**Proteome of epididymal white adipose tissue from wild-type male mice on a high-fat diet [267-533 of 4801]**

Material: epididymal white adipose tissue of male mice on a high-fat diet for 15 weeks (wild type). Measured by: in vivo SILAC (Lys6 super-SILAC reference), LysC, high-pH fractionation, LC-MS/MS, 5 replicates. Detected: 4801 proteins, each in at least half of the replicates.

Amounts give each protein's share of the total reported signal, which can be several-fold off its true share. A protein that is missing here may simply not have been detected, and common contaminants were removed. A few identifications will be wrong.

gene	amount (%)	detected in
Tagln	0.07	5/5
Cp	0.069	5/5
Rpl11	0.069	5/5
Clic4	0.069	5/5
Acaca	0.069	5/5
Rpl18	0.069	5/5
Eef1b	0.069	5/5
Cox6c	0.069	5/5
Myl6	0.068	5/5
Gstp1/Gstp2	0.068	5/5
Ran	0.068	5/5
Pygl	0.068	5/5
Anxa3	0.068	5/5
Rpl32	0.067	5/5
Pebp1	0.067	5/5
Pabpc1	0.067	5/5
Ighg2b	0.067	5/5
Cycs	0.067	5/5
H2ax	0.067	3/5
Bcap31	0.066	5/5
Tcp1	0.066	5/5
Septin7	0.066	5/5
Sucla2	0.066	5/5
Eif4a1	0.066	5/5
Cstb	0.065	5/5
Actr2	0.065	5/5
Hsd17b12	0.065	5/5
Rpl10/Rpl10l	0.065	5/5
Vdac2	0.064	5/5
Rpl17	0.064	5/5
Acat2	0.064	5/5
Rplp2	0.064	5/5
Tufm	0.064	5/5
Rps17	0.063	5/5
H2bc4/H2bc18/H2bc9/…	0.063	5/5
Mvp	0.063	5/5
Cyb5r3	0.063	5/5
Rpl24	0.061	5/5
Calu	0.061	5/5
Cpt2	0.06	5/5
Apoc1	0.06	5/5
Cct4	0.06	5/5
Ech1	0.06	5/5
Rpl15	0.059	5/5
Rps18	0.059	5/5
Ak3	0.059	5/5
Rpn1	0.059	5/5
Fn1	0.059	5/5
Ywhaq	0.058	5/5
Prdx2	0.058	5/5
Lasp1	0.058	5/5
Ppa1	0.058	5/5
F13a1	0.058	5/5
Ncl	0.058	5/5
Dstn	0.058	5/5
Cct2	0.058	5/5
Rps24	0.058	5/5
Hmgb2	0.057	5/5
H1-5	0.057	5/5
Prxl2a	0.057	5/5
Rpl14	0.057	5/5
Idh3g	0.057	5/5
Psme1	0.057	5/5
Rps3	0.057	5/5
Coro1a	0.056	5/5
Atp5pd	0.056	5/5
Uqcrb	0.055	5/5
Rhoa	0.055	5/5
Rps16	0.055	5/5
Cct6a	0.055	5/5
Uba52	0.055	5/5
Akr1a1	0.054	5/5
Rps23	0.054	5/5
Sh3bgrl3	0.054	5/5
Ighm	0.054	5/5
Rpl10a	0.054	5/5
Pdcd6ip	0.054	5/5
Hnrnpa1	0.054	5/5
Anp32a	0.053	5/5
Selenbp1/Selenbp2	0.053	5/5
Aco1	0.053	5/5
Rpl23a	0.053	5/5
Npm1	0.053	5/5
Uba1	0.052	5/5
Arhgdib	0.052	5/5
Psap	0.052	5/5
Prkar2b	0.052	5/5
Snd1	0.051	5/5
Pdia6	0.051	5/5
Mgll	0.051	5/5
Orm1	0.051	5/5
Hibch	0.051	5/5
Rps25	0.051	5/5
Hnrnpa0	0.051	5/5
Ogdh	0.05	5/5
Txn	0.05	5/5
Cmpk1	0.05	5/5
Glrx3	0.05	5/5
Pcca	0.049	5/5
Tpt1	0.049	5/5
Q91V76	0.049	5/5
Akap12	0.048	5/5
Rpl9	0.048	5/5
Cs	0.048	5/5
Serpina3n	0.048	5/5
Mgst1	0.048	5/5
Apmap	0.047	5/5
Rps2	0.047	5/5
Suclg1	0.047	5/5
Etfdh	0.047	5/5
C4b	0.047	5/5
Rps5	0.047	5/5
Rdx	0.047	5/5
Echdc1	0.047	5/5
Acads	0.047	5/5
Dlat	0.047	5/5
Cbr1	0.046	5/5
Ndufa4	0.046	5/5
Prps1	0.046	5/5
Mccc1	0.046	5/5
Hyou1	0.046	5/5
Rps15a	0.046	5/5
Crip2	0.046	5/5
Atp5po	0.046	5/5
H1-4	0.045	5/5
Sorbs1	0.045	5/5
Rps20	0.045	5/5
Arcn1	0.045	5/5
Gda	0.045	5/5
Ftl1	0.045	5/5
Rack1	0.045	5/5
Hprt1	0.045	5/5
Acadvl	0.045	5/5
Coro1c	0.044	5/5
Nme1	0.044	5/5
Gnb1	0.044	5/5
Gsta3	0.044	5/5
Fhl1	0.043	5/5
Cfb	0.043	5/5
Pfkm	0.043	5/5
Eif3a	0.043	5/5
Cmbl	0.043	5/5
Lrpap1	0.043	5/5
Myl12b	0.043	5/5
Npc2	0.043	5/5
Ndufs1	0.043	5/5
Ppp2r1a	0.043	5/5
Fermt2	0.043	5/5
Rps29	0.042	5/5
Arpc1b	0.042	5/5
Atp5pb	0.042	5/5
Cfh	0.042	5/5
Adipoq	0.042	5/5
Septin2	0.042	5/5
Gatd3	0.042	5/5
Capzb	0.042	5/5
Acox1	0.042	5/5
Actn1	0.041	5/5
Syncrip	0.041	5/5
Esd	0.041	5/5
Mpp1	0.041	5/5
Rab1a	0.041	5/5
Eci1	0.041	5/5
Rpl31	0.041	5/5
Col14a1	0.041	5/5
Cotl1	0.04	5/5
Myl11	0.04	5/5
Psma7	0.04	5/5
Eef1g	0.04	5/5
Cct8	0.04	5/5
Lamb2	0.04	5/5
Csrp1	0.04	5/5
Rpl12	0.04	5/5
Septin9	0.04	5/5
Arpc5	0.039	5/5
Pakap	0.039	5/5
Capns1	0.039	5/5
Ivd	0.039	5/5
Pa2g4	0.039	5/5
Atp6v1b2	0.039	5/5
Cct5	0.039	5/5
Vdac3	0.039	5/5
Actr3	0.038	5/5
Hnrnpd	0.038	5/5
Ugp2	0.038	5/5
Ahcy	0.038	5/5
Pdhb	0.038	5/5
Pdha1	0.037	5/5
Hp1bp3	0.037	5/5
Atic	0.037	5/5
Ilk	0.037	5/5
Rsu1	0.037	5/5
Dnajc8	0.037	5/5
Pls3	0.037	5/5
Cttn	0.037	5/5
Ldhb	0.036	5/5
Anxa4	0.036	5/5
Actr1a	0.036	5/5
Asph	0.036	5/5
Hsdl2	0.036	5/5
Itgb1	0.036	5/5
Rps14	0.036	5/5
Copb2	0.036	5/5
Psmd12	0.035	5/5
Gpx4	0.035	5/5
Adh1	0.035	5/5
Slc25a1	0.035	5/5
Ephx2	0.035	5/5
Esyt1	0.035	5/5
Ube2n	0.035	5/5
Capza2	0.035	5/5
Ezr	0.035	5/5
Myl1	0.035	5/5
Scd1/Scd3	0.035	5/5
Pura	0.035	5/5
Ube2l3	0.034	5/5
Ces1c	0.034	5/5
Rps10	0.034	5/5
Rps27l	0.034	5/5
Cct3	0.034	5/5
Psat1	0.034	5/5
Psma6	0.034	5/5
Copa	0.034	5/5
Atox1	0.034	5/5
H2az1/H2az2	0.034	4/5
Slc25a5	0.034	5/5
Psmd11	0.034	5/5
Gpd2	0.034	5/5
Cav2	0.033	5/5
Coro1b	0.033	5/5
Ndufv1	0.033	5/5
Psma4	0.033	5/5
Eif2s3x	0.033	5/5
Rpl30	0.033	5/5
Eno3	0.033	5/5
Tmsb10/Tmsb4x	0.033	5/5
Mrc1	0.032	5/5
Clu	0.032	5/5
Syap1	0.032	5/5
Cct7	0.032	5/5
Erp29	0.032	5/5
Aldh1a1	0.032	5/5
Psma3	0.032	5/5
Psmb1	0.032	5/5
Ola1	0.032	5/5
H6pd	0.032	5/5
Chchd3	0.032	5/5
Atp5pf	0.032	5/5
Itih5	0.031	5/5
Aspn	0.031	5/5
Rpl35	0.031	5/5
Atp6v1a	0.031	5/5
Macroh2a1	0.031	5/5
Aifm1	0.031	5/5
Prkcsh	0.031	5/5
Tppp3	0.031	5/5
Samhd1	0.031	5/5
Lta4h	0.031	5/5
Ddx5	0.031	5/5
Snx5	0.031	5/5
Rps12	0.031	5/5
Qdpr	0.031	5/5
Hnrnpl	0.031	5/5
Rpl27	0.03	5/5
Tpd52l2	0.03	5/5
Hspb1	0.03	5/5
Ephx1	0.03	5/5